SMYD5 (SET and MYND domain-containing protein 5), Sus scrofa [A0A287B595]

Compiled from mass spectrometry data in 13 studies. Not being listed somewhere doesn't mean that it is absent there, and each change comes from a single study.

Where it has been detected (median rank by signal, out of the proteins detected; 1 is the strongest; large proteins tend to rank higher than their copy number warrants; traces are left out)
• distal colon; #280 of 3200 (1 study)
• proximal colon; #370 of 3500 (1 study)
• ileum; #1000 of 3300 (1 study)
• left atrium; #1600 of 5200 (1 study)
• heart left ventricle; #1300 of 3500 (1 study)
• left ventricle; #1600 of 5000 (1 study)
• right atrium; #1700 of 5200 (1 study)
• cerebral cortex; #1700 of 4600 (1 study)
• lung; #1700 of 4600 (1 study)
• caudate nucleus; #1800 of 5100 (1 study)
• right ventricle; #1800 of 5000 (1 study)
• duodenum; #1500 of 3500 (1 study)
• longissimus dorsi muscle; #1800 of 5100 (1 study)
• oocytes; #1200 of 1700 (1 study)
• jejunum; #1900 of 3500 (1 study)
• liver; #2400 of 5600 (1 study)
• skeletal muscle; #2000 of 3000 (1 study)
• pancreas; #3000 of 6500 (2 studies, 2900 to 3100)
• endometrium; #3300 of 5100 (1 study)
• pituitary gland; #4500 of 6400 (1 study)

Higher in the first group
• longissimus dorsi muscle of small-body Lijiang pigs | 6 months vs 0 months old, small-body Lijiang pigs | 1.6-fold (n=3)